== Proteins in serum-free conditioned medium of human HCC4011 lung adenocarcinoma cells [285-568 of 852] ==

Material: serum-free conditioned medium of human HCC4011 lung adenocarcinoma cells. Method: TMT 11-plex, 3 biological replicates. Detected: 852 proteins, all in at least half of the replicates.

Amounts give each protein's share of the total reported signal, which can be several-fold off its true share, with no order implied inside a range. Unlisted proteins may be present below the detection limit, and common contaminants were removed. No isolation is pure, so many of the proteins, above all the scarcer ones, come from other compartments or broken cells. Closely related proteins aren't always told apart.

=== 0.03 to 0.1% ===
AARS1, Alanine--tRNA ligase, cytoplasmic [P49588]  annotated in: cytoplasm and nucleus
ACO1, Cytoplasmic aconitate hydratase [P21399]  annotated in: cytoplasm and cytosol
ACTR2, Actin-related protein 2 [P61160]  annotated in: cytoplasm and cytoskeleton
ACTR3, Actin-related protein 3 [P61158]  annotated in: cytoplasm and cytoskeleton
ADAM10, Disintegrin and metalloproteinase domain-containing protein 10 [O14672]  annotated in: cell membrane and Golgi
ADAM15, Disintegrin and metalloproteinase domain-containing protein 15 [Q13444]  annotated in: endomembrane system and cell junction
ADAM17, Disintegrin and metalloproteinase domain-containing protein 17 [P78536]  annotated in: cell membrane
ADGRG6, Adhesion G-protein coupled receptor G6 [Q86SQ4]  annotated in: cell membrane
AFM, Afamin [P43652]  annotated in: secreted
AGR2, Anterior gradient protein 2 homolog [O95994]  annotated in: secreted and endoplasmic reticulum
AHSA1, Activator of 90 kDa heat shock protein ATPase homolog 1 [O95433]  annotated in: cytoplasm and cytosol
AK2, Adenylate kinase 2, mitochondrial [P54819]  annotated in: mitochondrion
ALDH1A3, Retinaldehyde dehydrogenase 3 [P47895]  annotated in: cytoplasm
ALDOC, Fructose-bisphosphate aldolase C [P09972]
AMIGO2, Amphoterin-induced protein 2 [Q86SJ2]  annotated in: cell membrane and nucleus
AMY1B, Alpha-amylase 1B [P0DTE7]  annotated in: secreted
ANGPTL4, Angiopoietin-related protein 4 [Q9BY76]  annotated in: secreted and extracellular space
ANP32B, Acidic leucine-rich nuclear phosphoprotein 32 family member B [Q92688]  annotated in: nucleus and cytoplasm
ANXA8, Annexin A8 [P13928]
APEH, Acylamino-acid-releasing enzyme [P13798]  annotated in: cytoplasm
APEX1, DNA repair nuclease/redox regulator APEX1 [P27695]  annotated in: nucleus and nucleolus
ARCN1, Coatomer subunit delta [P48444]  annotated in: cytoplasm and Golgi
ARHGAP1, Rho GTPase-activating protein 1 [Q07960]  annotated in: cytoplasm
ARHGDIB, Rho GDP-dissociation inhibitor 2 [P52566]  annotated in: cytoplasm and cytosol
ARPC2, Actin-related protein 2/3 complex subunit 2 [O15144]  annotated in: cytoplasm and cytoskeleton
ASAH1, Acid ceramidase [Q13510]  annotated in: lysosome and secreted
ATIC, Bifunctional purine biosynthesis protein ATIC [P31939]  annotated in: cytoplasm and cytosol
AXL, Tyrosine-protein kinase receptor UFO [P30530]  annotated in: cell membrane
B3GAT3, Galactosylgalactosylxylosylprotein 3-beta-glucuronosyltransferase 3 [O94766]  annotated in: Golgi
B4GALT5, Beta-1,4-galactosyltransferase 5 [O43286]  annotated in: Golgi
BCAM, Basal cell adhesion molecule [P50895]  annotated in: cell membrane
C1R, Complement C1r subcomponent [P00736]  annotated in: secreted and cell surface
C4A, Complement C4-A [P0C0L4]  annotated in: secreted and synapse
CAB39, Calcium-binding protein 39 [Q9Y376]  annotated in: cytoplasm
CACYBP, Calcyclin-binding protein [Q9HB71]  annotated in: nucleus and cytoplasm
CALM3, Calmodulin-3 [P0DP25]  annotated in: cytoplasm and cytoskeleton
CAPG, Macrophage-capping protein [P40121]  annotated in: nucleus and cytoplasm
CAPRIN1, Caprin-1 [Q14444]  annotated in: cytoplasm and cytoplasmic ribonucleoprotein granule
CBX3, Chromobox protein homolog 3 [Q13185]  annotated in: nucleus
CCN2, CCN family member 2 [P29279]  annotated in: secreted and extracellular space
CCT3, T-complex protein 1 subunit gamma [P49368]  annotated in: cytoplasm
CCT4, T-complex protein 1 subunit delta [P50991]  annotated in: cytoplasm and melanosome
CCT5, T-complex protein 1 subunit epsilon [P48643]  annotated in: cytoplasm and cytoskeleton
CCT7, T-complex protein 1 subunit eta [Q99832]  annotated in: cytoplasm
CD151, CD151 antigen [P48509]  annotated in: cell membrane
CD46, Membrane cofactor protein [P15529]  annotated in: cytoplasmic vesicle and secretory vesicle
CD55, Complement decay-accelerating factor [P08174]  annotated in: cell membrane and secreted
CGB3, Choriogonadotropin subunit beta 3 [P0DN86]  annotated in: secreted
CLTB, Clathrin light chain B [P09497]  annotated in: cytoplasmic vesicle membrane and membrane
CLU, Clusterin [P10909]  annotated in: secreted and cytoplasm
CNDP2, Cytosolic non-specific dipeptidase [Q96KP4]  annotated in: cytoplasm
COCH, Cochlin [O43405]  annotated in: secreted and extracellular space
COL18A1, Collagen alpha-1(XVIII) chain [P39060]  annotated in: secreted and extracellular space
COL4A2, Collagen alpha-2(IV) chain [P08572]  annotated in: secreted and extracellular space
COL5A1, Collagen alpha-1(V) chain [P20908]  annotated in: secreted and extracellular space
COL6A1, Collagen alpha-1(VI) chain [P12109]  annotated in: secreted and extracellular space
COMP, Cartilage oligomeric matrix protein [P49747]  annotated in: secreted and extracellular space
COPA, Coatomer subunit alpha [P53621]  annotated in: cytoplasm and Golgi
CORO1B, Coronin-1B [Q9BR76]  annotated in: cytoplasm and cytoskeleton
CORO1C, Coronin-1C [Q9ULV4]  annotated in: cell membrane and cell projection
CP, Ceruloplasmin [P00450]  annotated in: secreted
CPA4, Carboxypeptidase A4 [Q9UI42]  annotated in: secreted
CSRP1, Cysteine and glycine-rich protein 1 [P21291]  annotated in: nucleus
CST6, Cystatin-M [Q15828]  annotated in: secreted
CTBS, Di-N-acetylchitobiase [Q01459]  annotated in: lysosome
CTH, Cystathionine gamma-lyase [P32929]  annotated in: cytoplasm
CTTN, Src substrate cortactin [Q14247]  annotated in: cytoplasm and cytoskeleton
CX3CL1, Fractalkine [P78423]  annotated in: cell membrane and secreted
CYCS, Cytochrome c [P99999]  annotated in: mitochondrion
DDB1, DNA damage-binding protein 1 [Q16531]  annotated in: cytoplasm and nucleus
DDX39B, Spliceosome RNA helicase DDX39B [Q13838]  annotated in: nucleus and cytoplasm
DNASE2, Deoxyribonuclease-2-alpha [O00115]  annotated in: lysosome
DSC2, Desmocollin-2 [Q02487]  annotated in: cell membrane and cell junction
DSTN, Destrin [P60981]
ECH1, Delta(3,5)-Delta(2,4)-dienoyl-CoA isomerase, mitochondrial [Q13011]  annotated in: mitochondrion and peroxisome
EEF1G, Elongation factor 1-gamma [P26641]
EFNA5, Ephrin-A5 [P52803]  annotated in: cell membrane and membrane
EIF3B, Eukaryotic translation initiation factor 3 subunit B [P55884]  annotated in: cytoplasm and stress granule
EIF3L, Eukaryotic translation initiation factor 3 subunit L [Q9Y262]  annotated in: cytoplasm
EIF3M, Eukaryotic translation initiation factor 3 subunit M [Q7L2H7]  annotated in: cytoplasm
EIF4B, Eukaryotic translation initiation factor 4B [P23588]
EML2, Echinoderm microtubule-associated protein-like 2 [O95834]  annotated in: cytoplasm and cytoskeleton
EML4, Echinoderm microtubule-associated protein-like 4 [Q9HC35]  annotated in: cytoplasm and cytoskeleton
EPRS1, Bifunctional glutamate/proline--tRNA ligase [P07814]  annotated in: cytoplasm and cytosol
ERAP1, Endoplasmic reticulum aminopeptidase 1 [Q9NZ08]  annotated in: endoplasmic reticulum
ERO1A, ERO1-like protein alpha [Q96HE7]  annotated in: endoplasmic reticulum and Golgi
ERP29, Endoplasmic reticulum resident protein 29 [P30040]  annotated in: endoplasmic reticulum and melanosome
ETF1, Eukaryotic peptide chain release factor subunit 1 [P62495]  annotated in: cytoplasm
EXT2, Exostosin-2 [Q93063]  annotated in: Golgi and endoplasmic reticulum
EXTL2, Exostosin-like 2 [Q9UBQ6]  annotated in: endoplasmic reticulum and secreted
FABP5, Fatty acid-binding protein 5 [Q01469]  annotated in: cytoplasm and nucleus
FAT2, Protocadherin Fat 2 [Q9NYQ8]  annotated in: cell membrane and cell junction
FBLN1, Fibulin-1 [P23142]  annotated in: secreted and extracellular space
FBN1, Fibrillin-1 [P35555]  annotated in: secreted and extracellular space
FDPS, Farnesyl pyrophosphate synthase [P14324]  annotated in: cytoplasm
FKBP3, Peptidyl-prolyl cis-trans isomerase FKBP3 [Q00688]  annotated in: nucleus
FSTL4, Follistatin-related protein 4 [Q6MZW2]  annotated in: secreted
G3BP1, Ras GTPase-activating protein-binding protein 1 [Q13283]  annotated in: cytoplasm and cytosol
GAA, Lysosomal alpha-glucosidase [P10253]  annotated in: lysosome
GALNT6, Polypeptide N-acetylgalactosaminyltransferase 6 [Q8NCL4]  annotated in: Golgi
GALNT7, N-acetylgalactosaminyltransferase 7 [Q86SF2]  annotated in: Golgi
GAS6, Growth arrest-specific protein 6 [Q14393]  annotated in: secreted
GCNT3, Beta-1,3-galactosyl-O-glycosyl-glycoprotein beta-1,6-N-acetylglucosaminyltransferase 3 [O95395]  annotated in: Golgi
GDF15, Growth/differentiation factor 15 [Q99988]  annotated in: secreted
GDI1, Rab GDP dissociation inhibitor alpha [P31150]  annotated in: cytoplasm and Golgi
GGCT, Gamma-glutamylcyclotransferase [O75223]
GNPTG, N-acetylglucosamine-1-phosphotransferase subunit gamma [Q9UJJ9]  annotated in: secreted and Golgi
GPC4, Glypican-4 [O75487]  annotated in: cell membrane and secreted
GRN, Progranulin [P28799]  annotated in: secreted and lysosome
GSS, Glutathione synthetase [P48637]
H1-3, Histone H1.3 [P16402]  annotated in: nucleus and chromosome
H2AC20, Histone H2A type 2-C [Q16777]  annotated in: nucleus and chromosome
H2BC21, Histone H2B type 2-E [Q16778]  annotated in: nucleus and chromosome
H4C1, Histone H4 [P62805]  annotated in: nucleus and chromosome
HARS1, Histidine--tRNA ligase, cytoplasmic [P12081]  annotated in: cytoplasm
HDGF, Hepatoma-derived growth factor [P51858]  annotated in: nucleus and cytoplasm
HEBP2, Heme-binding protein 2 [Q9Y5Z4]  annotated in: cytoplasm and mitochondrion
HLA-A, HLA class I histocompatibility antigen, A alpha chain [P04439]  annotated in: cell membrane and endoplasmic reticulum
HLA-C, HLA class I histocompatibility antigen, C alpha chain [P10321]  annotated in: cell membrane and endoplasmic reticulum
HMGA1, High mobility group protein HMG-I/HMG-Y [P17096]  annotated in: nucleus and chromosome
HMGB1, High mobility group protein B1 [P09429]  annotated in: nucleus and chromosome
HMGB3, High mobility group protein B3 [O15347]  annotated in: nucleus and chromosome
HNRNPF, Heterogeneous nuclear ribonucleoprotein F [P52597]  annotated in: nucleus and nucleoplasm
HNRNPR, Heterogeneous nuclear ribonucleoprotein R [O43390]  annotated in: nucleus and microsome
HNRNPU, Heterogeneous nuclear ribonucleoprotein U [Q00839]  annotated in: nucleus and chromosome
HPRT1, Hypoxanthine-guanine phosphoribosyltransferase [P00492]  annotated in: cytoplasm
HSPA9, Stress-70 protein, mitochondrial [P38646]  annotated in: mitochondrion and nucleus
HSPH1, Heat shock protein 105 kDa [Q92598]  annotated in: cytoplasm
HTRA1, Serine protease HTRA1 [Q92743]  annotated in: cell membrane and secreted
IGF2, Insulin-like growth factor 2 [P01344]  annotated in: secreted
IGFBP2, Insulin-like growth factor-binding protein 2 [P18065]  annotated in: secreted
IGFBP6, Insulin-like growth factor-binding protein 6 [P24592]  annotated in: secreted
IGLL5, Immunoglobulin lambda-like polypeptide 5 [B9A064]  annotated in: secreted
ILF2, Interleukin enhancer-binding factor 2 [Q12905]  annotated in: nucleus and nucleolus
ILF3, Interleukin enhancer-binding factor 3 [Q12906]  annotated in: nucleus and nucleolus
INS, Insulin [P01308]  annotated in: secreted
IPO5, Importin-5 [O00410]  annotated in: cytoplasm and nucleus
IPO7, Importin-7 [O95373]  annotated in: cytoplasm and nucleus
KLK10, Kallikrein-10 [O43240]  annotated in: secreted
LAMB3, Laminin subunit beta-3 [Q13751]  annotated in: secreted and extracellular space
LGALS1, Galectin-1 [P09382]  annotated in: secreted and extracellular space
LMAN2, Vesicular integral-membrane protein VIP36 [Q12907]  annotated in: endoplasmic reticulum and Golgi
LRG1, Leucine-rich alpha-2-glycoprotein [P02750]  annotated in: secreted
LRRC59, Leucine-rich repeat-containing protein 59 [Q96AG4]  annotated in: microsome membrane and endoplasmic reticulum
LTA4H, Leukotriene A-4 hydrolase [P09960]  annotated in: cytoplasm
LTBP1, Latent-transforming growth factor beta-binding protein 1 [Q14766]  annotated in: secreted and extracellular space
LUM, Lumican [P51884]  annotated in: secreted and extracellular space
MAN2B1, Lysosomal alpha-mannosidase [O00754]  annotated in: lysosome
MANBA, Beta-mannosidase [O00462]  annotated in: lysosome
MAP4, Microtubule-associated protein 4 [P27816]  annotated in: cytoplasm and cytoskeleton
MAPRE1, Microtubule-associated protein RP/EB family member 1 [Q15691]  annotated in: cytoplasm and cytoskeleton
MAT2A, S-adenosylmethionine synthase isoform type-2 [P31153]
MFGE8, Lactadherin [Q08431]  annotated in: membrane and secreted
MGAT1, Alpha-1,3-mannosyl-glycoprotein 2-beta-N-acetylglucosaminyltransferase [P26572]  annotated in: Golgi and cytoplasm
MVP, Major vault protein [Q14764]  annotated in: cytoplasm and nucleus
MYL12B, Myosin regulatory light chain 12B [O14950]
NAPSA, Napsin-A [O96009]  annotated in: secreted
NBL1, Neuroblastoma suppressor of tumorigenicity 1 [P41271]  annotated in: secreted
NECTIN2, Nectin-2 [Q92692]  annotated in: cell membrane
NEO1, Neogenin [Q92859]  annotated in: cell membrane
NIBAN2, Protein Niban 2 [Q96TA1]  annotated in: cytoplasm and cytosol
NT5E, 5'-nucleotidase [P21589]  annotated in: cell membrane
NTN1, Netrin-1 [O95631]  annotated in: secreted and cytoplasm
NUCKS1, Nuclear ubiquitous casein and cyclin-dependent kinase substrate 1 [Q9H1E3]  annotated in: nucleus and chromosome
NUDT5, ADP-sugar pyrophosphatase [Q9UKK9]  annotated in: nucleus
OLFML3, Olfactomedin-like protein 3 [Q9NRN5]  annotated in: secreted
OTUB1, Ubiquitin thioesterase OTUB1 [Q96FW1]  annotated in: cytoplasm
PAFAH1B2, Platelet-activating factor acetylhydrolase IB subunit alpha2 [P68402]  annotated in: cytoplasm
PARP1, Poly [ADP-ribose] polymerase 1 [P09874]  annotated in: chromosome and nucleus
PCBP2, Poly(rC)-binding protein 2 [Q15366]  annotated in: nucleus and cytoplasm
PCMT1, Protein-L-isoaspartate(D-aspartate) O-methyltransferase [P22061]  annotated in: cytoplasm and cytosol
PDIA6, Protein disulfide-isomerase A6 [Q15084]  annotated in: endoplasmic reticulum and cell membrane
PEBP1, Phosphatidylethanolamine-binding protein 1 [P30086]  annotated in: cytoplasm
PFDN1, Prefoldin subunit 1 [O60925]
PFDN2, Prefoldin subunit 2 [Q9UHV9]  annotated in: nucleus and cytoplasm
PFN2, Profilin-2 [P35080]  annotated in: cytoplasm and cytoskeleton
PGLS, 6-phosphogluconolactonase [O95336]  annotated in: cytoplasm
PITPNB, Phosphatidylinositol transfer protein beta isoform [P48739]  annotated in: Golgi and endoplasmic reticulum
PLBD2, Putative phospholipase B-like 2 [Q8NHP8]  annotated in: lysosome
PLTP, Phospholipid transfer protein [P55058]  annotated in: secreted and nucleus
PNP, Purine nucleoside phosphorylase [P00491]  annotated in: cytoplasm
PPIC, Peptidyl-prolyl cis-trans isomerase C [P45877]  annotated in: cytoplasm
PPIF, Peptidyl-prolyl cis-trans isomerase F, mitochondrial [P30405]  annotated in: mitochondrion
PPP2R1A, Serine/threonine-protein phosphatase 2A 65 kDa regulatory subunit A alpha isoform [P30153]  annotated in: cytoplasm and nucleus
PRDX2, Peroxiredoxin-2 [P32119]  annotated in: cytoplasm
PRKCSH, Glucosidase 2 subunit beta [P14314]  annotated in: endoplasmic reticulum
PRPF19, Pre-mRNA-processing factor 19 [Q9UMS4]  annotated in: nucleus and nucleoplasm
PRSS22, Brain-specific serine protease 4 [Q9GZN4]  annotated in: secreted
PRSS23, Serine protease 23 [O95084]  annotated in: secreted
PSAT1, Phosphoserine aminotransferase [Q9Y617]
PSMA3, Proteasome subunit alpha type-3 [P25788]  annotated in: cytoplasm and nucleus
PSMB2, Proteasome subunit beta type-2 [P49721]  annotated in: cytoplasm and nucleus
PSMB4, Proteasome subunit beta type-4 [P28070]  annotated in: cytoplasm and nucleus
PSMB5, Proteasome subunit beta type-5 [P28074]  annotated in: cytoplasm and nucleus
PSME1, Proteasome activator complex subunit 1 [Q06323]
PSME2, Proteasome activator complex subunit 2 [Q9UL46]
PTGR1, Prostaglandin reductase 1 [Q14914]  annotated in: cytoplasm
PTPRK, Receptor-type tyrosine-protein phosphatase kappa [Q15262]  annotated in: cell junction and adherens junction
PVR, Poliovirus receptor [P15151]  annotated in: cell membrane and secreted
QSOX2, Sulfhydryl oxidase 2 [Q6ZRP7]  annotated in: membrane and secreted
RAB1A, Ras-related protein Rab-1A [P62820]  annotated in: Golgi and endoplasmic reticulum
RAD23B, UV excision repair protein RAD23 homolog B [P54727]  annotated in: nucleus and cytoplasm
RARS1, Arginine--tRNA ligase, cytoplasmic [P54136]  annotated in: cytoplasm and cytosol
RCN1, Reticulocalbin-1 [Q15293]  annotated in: endoplasmic reticulum
RDX, Radixin [P35241]  annotated in: cell membrane and cytoplasm
RNASE1, Ribonuclease pancreatic [P07998]  annotated in: secreted
RNASET2, Ribonuclease T2 [O00584]  annotated in: secreted and lysosome
RNH1, Ribonuclease inhibitor [P13489]  annotated in: cytoplasm and nucleus
RNPEP, Aminopeptidase B [Q9H4A4]  annotated in: secreted
RPL10A, Large ribosomal subunit protein uL1 [P62906]  annotated in: cytoplasm
RPL22, Large ribosomal subunit protein eL22 [P35268]  annotated in: cytoplasm
RPLP2, Large ribosomal subunit protein P2 [P05387]
RPS12, Small ribosomal subunit protein eS12 [P25398]  annotated in: cytoplasm and nucleus
RPS3, Small ribosomal subunit protein uS3 [P23396]  annotated in: cytoplasm and nucleus
RPSA, Small ribosomal subunit protein uS2 [P08865]  annotated in: cell membrane and cytoplasm
RRBP1, Ribosome-binding protein 1 [Q9P2E9]  annotated in: endoplasmic reticulum
S100A13, Protein S100-A13 [Q99584]  annotated in: cytoplasm and secreted
S100A6, Protein S100-A6 [P06703]  annotated in: nucleus and cytoplasm
SEMA3A, Semaphorin-3A [Q14563]  annotated in: secreted
SEMA4B, Semaphorin-4B [Q9NPR2]  annotated in: membrane
SEPTIN2, Septin-2 [Q15019]  annotated in: cytoplasm and cytoskeleton
SERBP1, SERPINE1 mRNA-binding protein 1 [Q8NC51]  annotated in: cytoplasm and nucleus
SERPINB5, Serpin B5 [P36952]  annotated in: secreted and extracellular space
SERPINE2, Glia-derived nexin [P07093]  annotated in: secreted and extracellular space
SERPINH1, Serpin H1 [P50454]  annotated in: endoplasmic reticulum
SET, Protein SET [Q01105]  annotated in: cytoplasm and cytosol
SFPQ, Splicing factor, proline- and glutamine-rich [P23246]  annotated in: nucleus and cytoplasm
SFRP1, Secreted frizzled-related protein 1 [Q8N474]  annotated in: secreted
SH3BGRL3, SH3 domain-binding glutamic acid-rich-like protein 3 [Q9H299]  annotated in: cytoplasm and cytosol
SKP1, S-phase kinase-associated protein 1 [P63208]
SLC3A2, Amino acid transporter heavy chain SLC3A2 [P08195]  annotated in: apical cell membrane and cell membrane
SMPD1, Sphingomyelin phosphodiesterase [P17405]  annotated in: lysosome and lipid droplet
SMS, Spermine synthase [P52788]
SOD1, Superoxide dismutase [Cu-Zn] [P00441]  annotated in: cytoplasm and nucleus
SRSF1, Serine/arginine-rich splicing factor 1 [Q07955]  annotated in: cytoplasm and nucleus
SRSF3, Serine/arginine-rich splicing factor 3 [P84103]  annotated in: nucleus and cytoplasm
SRSF7, Serine/arginine-rich splicing factor 7 [Q16629]  annotated in: nucleus and cytoplasm
STMN1, Stathmin [P16949]  annotated in: cytoplasm and cytoskeleton
SUB1, Activated RNA polymerase II transcriptional coactivator p15 [P53999]  annotated in: nucleus
SUMF2, Inactive C-alpha-formylglycine-generating enzyme 2 [Q8NBJ7]  annotated in: endoplasmic reticulum
TBCA, Tubulin-specific chaperone A [O75347]  annotated in: cytoplasm and cytoskeleton
TCOF1, Treacle protein [Q13428]  annotated in: nucleus and nucleolus
TCP1, T-complex protein 1 subunit alpha [P17987]  annotated in: cytoplasm and cytosol
TES, Testin [Q9UGI8]  annotated in: cytoplasm and cell junction
TFRC, Transferrin receptor protein 1 [P02786]  annotated in: cell membrane and melanosome
TGOLN2, Trans-Golgi network integral membrane protein 2 [O43493]  annotated in: cell membrane and Golgi
TMSB10, Thymosin beta-10 [P63313]  annotated in: cytoplasm and cytoskeleton
TMSB4X, Thymosin beta-4 [P62328]  annotated in: cytoplasm and cytoskeleton
TNC, Tenascin [P24821]  annotated in: secreted and extracellular space
TUBB, Tubulin beta chain [P07437]  annotated in: cytoplasm and cytoskeleton
TWSG1, Twisted gastrulation protein homolog 1 [Q9GZX9]  annotated in: secreted
TXNDC17, Thioredoxin domain-containing protein 17 [Q9BRA2]  annotated in: cytoplasm
TXNDC5, Thioredoxin domain-containing protein 5 [Q8NBS9]  annotated in: endoplasmic reticulum
U2AF2, Splicing factor U2AF 65 kDa subunit [P26368]  annotated in: nucleus
UBE2I, SUMO-conjugating enzyme UBC9 [P63279]  annotated in: nucleus and cytoplasm
UBE2L3, Ubiquitin-conjugating enzyme E2 L3 [P68036]  annotated in: nucleus and cytoplasm
UBE2N, Ubiquitin-conjugating enzyme E2 N [P61088]  annotated in: nucleus and cytoplasm
UBE2V1, Ubiquitin-conjugating enzyme E2 variant 1 [Q13404]  annotated in: nucleus
UFC1, Ubiquitin-fold modifier-conjugating enzyme 1 [Q9Y3C8]
UGP2, UTP--glucose-1-phosphate uridylyltransferase [Q16851]  annotated in: cytoplasm
ULBP2, UL16-binding protein 2 [Q9BZM5]  annotated in: cell membrane and endoplasmic reticulum
USP5, Ubiquitin carboxyl-terminal hydrolase 5 [P45974]  annotated in: cytoplasm and stress granule
VASN, Vasorin [Q6EMK4]  annotated in: membrane and secreted
VCAN, Versican core protein [P13611]  annotated in: secreted and extracellular space
VEGFA, Vascular endothelial growth factor A, long form [P15692]  annotated in: cytoplasm and nucleus
VPS29, Vacuolar protein sorting-associated protein 29 [Q9UBQ0]  annotated in: cytoplasm and membrane
XPO1, Exportin-1 [O14980]  annotated in: cytoplasm and nucleus
YWHAB, 14-3-3 protein beta/alpha [P31946]  annotated in: cytoplasm and melanosome
YWHAH, 14-3-3 protein eta [Q04917]

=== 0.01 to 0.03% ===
ATOX1, Copper transport protein ATOX1 [O00244]
CCT6A, T-complex protein 1 subunit zeta [P40227]  annotated in: cytoplasm
CTSL, Procathepsin L [P07711]  annotated in: lysosome and apical cell membrane
DBI, Acyl-CoA-binding protein [P07108]  annotated in: endoplasmic reticulum and Golgi
EFNA1, Ephrin-A1 [P20827]  annotated in: cell membrane and secreted
H3-7, Histone H3-7 [Q5TEC6]  annotated in: nucleus and chromosome
HS3ST1, Heparan sulfate glucosamine 3-O-sulfotransferase 1 [O14792]  annotated in: Golgi
HSPD1, 60 kDa heat shock protein, mitochondrial [P10809]  annotated in: mitochondrion
LIMA1, LIM domain and actin-binding protein 1 [Q9UHB6]  annotated in: cytoplasm and cell junction
LTBP3, Latent-transforming growth factor beta-binding protein 3 [Q9NS15]  annotated in: secreted and extracellular space
MELTF, Melanotransferrin [P08582]  annotated in: cell membrane
MIF, Macrophage migration inhibitory factor [P14174]  annotated in: secreted and cytoplasm
NAGLU, Alpha-N-acetylglucosaminidase [P54802]  annotated in: lysosome
TFG, Protein TFG [Q92734]  annotated in: endoplasmic reticulum
VSTM2L, V-set and transmembrane domain-containing protein 2-like protein [Q96N03]